Title: CHSY3 Chondroitin sulfate synthase 3 in Homo sapiens

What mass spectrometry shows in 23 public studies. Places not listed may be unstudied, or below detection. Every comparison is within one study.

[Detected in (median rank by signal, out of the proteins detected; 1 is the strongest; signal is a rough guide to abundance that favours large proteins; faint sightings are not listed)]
- outer annulus fibrosus | no. 330 of 1500 (1 study)
- NP/inner annulus fibrosus | no. 340 of 990 (1 study)
- nucleus pulposus | no. 340 of 830 (1 study)
- inner annulus fibrosus | no. 460 of 970 (1 study)
- amniotic fluid | no. 880 of 1800 (1 study)
- iPSC-derived endothelial cells | no. 2100 of 6700 (1 study)
- cultured cancer cells | no. 2500 of 8300 (1 study)
- choroid plexus organoids | no. 3300 of 6300 (1 study)
- iPSC-derived dopaminergic neurons | no. 4100 of 8800 (1 study)
- articular chondrocytes | no. 3800 of 7200 (1 study)
- HT-1080 cells | no. 4800 of 8900 (1 study)
- SUM159PT cells | no. 5000 of 7200 (1 study)
- HEK293 cells | no. 6400 of 11000 (1 study)
- SK-MEL-28 cells | no. 6500 of 11000 (1 study)
- MDA-MB-468 cells | no. 7000 of 11000 (1 study)
- 1321N1 cells | no. 7300 of 11000 (1 study)
- HCT116 cells | no. 7300 of 11000 (1 study)
- Huh7 cells | no. 7600 of 11000 (1 study)

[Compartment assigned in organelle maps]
- plasma membrane (UniProt gives Golgi) | U2OS cells
- golgi apparatus | SGBS adipocytes

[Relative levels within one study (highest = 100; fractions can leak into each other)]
- iPSC-derived endothelial cells 100, HUVEC 12, induced pluripotent stem cells 2

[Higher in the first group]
- AOX expression in COX6B1 knockout vs COX6B1 knockout, in human HEK293 cells: 2.1-fold (n=3)
- pro-fibrotic conditions (no bFGF, higher seeding density) vs control (bFGF), in decellularized extracellular matrix deposited by iPSC-derived cardiac fibroblasts: 2.2-fold (n=3)
- iPSC-derived endothelial cells (day 21) vs undifferentiated iPSCs, in human iPSC-derived endothelial cells vs human induced pluripotent stem cells: 46-fold (n=3)
- day 11 of differentiation vs day 0 iPSCs, in human Ff-I01 iPSCs differentiated into hepatocyte-like cells in 2D culture: 1.7-fold (n=3)
- day 13 of differentiation vs day 0 iPSCs, in human Ff-I01 iPSCs differentiated into hepatocyte-like cells in 2D culture: 5.1-fold (n=3)
- day 17 of differentiation vs day 0 iPSCs, in human Ff-I01 iPSCs differentiated into hepatocyte-like cells in 2D culture: 5.1-fold (n=2)
- day 21 of differentiation vs day 0 iPSCs, in human Ff-I01 iPSCs differentiated into hepatocyte-like cells in 2D culture: 3.9-fold (n=3)
- compound T (48 h) vs DMSO, in human PC3 cells: 1.7-fold (n=3)
- 10 µM TCBPA vs DMSO (8 days), in in vitro differentiated human SGBS adipocytes: 1.6-fold (n=4)

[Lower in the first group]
- term vs second trimester gestation, in extracellular vesicles isolated from human amniotic fluid: 7.4-fold (n=6)
- COX6B1 knockout vs wild type, in human HEK293 cells: 3.3-fold (n=3)
- ATP5F1B knockout vs wild type, in human HEK293 cells: 4.7-fold (n=3)
- replicative senescent vs proliferative, in NP-40-insoluble fraction of human IMR90 lung fibroblasts: 1.9-fold (n=4)
- replicative senescent vs proliferative, both ATP-supplemented, in NP-40-insoluble fraction of human IMR90 lung fibroblasts: 2.3-fold (n=4)
- Inflachromene (5 days) vs untreated, in proliferative early-passage human IMR90 lung fibroblasts: 4-fold (n=3)
- serum starvation (0.01% FBS, 1 day) vs complete medium, in proliferative early-passage human IMR90 lung fibroblasts: 1.6-fold (n=3)
- hydrogen peroxide (2 h, lysed 24 h later) vs untreated, in proliferative early-passage human IMR90 lung fibroblasts: 1.9-fold (n=3)
- replicative senescence vs proliferative, in human IMR90 lung fibroblasts: 1.6-fold (n=4)
- replicative senescence vs proliferative, both treated with 8 uM Bortezomib for 4 h, in human IMR90 lung fibroblasts: 1.5-fold (n=4)
- chronic BRAF-inhibitor resistant vs parental, both DMSO-treated, in human K029A melanoma cells: 1.8-fold (n=3)
- enlarged cells vs contact-inhibited cells, both in palbociclib for 6 days, in human RPE1 cells arrested in G1 with palbociclib: 1.4-fold (n=3)
- DON vs untreated, in human U1 promonocytic cells latently infected with HIV-1: 1.3-fold (n=3)

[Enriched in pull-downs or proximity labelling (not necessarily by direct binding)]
- nanoparticle set A enrichment vs no nanoparticles, in human cerebrospinal fluid peptides in the flow-through of mixed-mode anion exchange glycopeptide enrichment: quantified only in Nanoparticle A (n=2)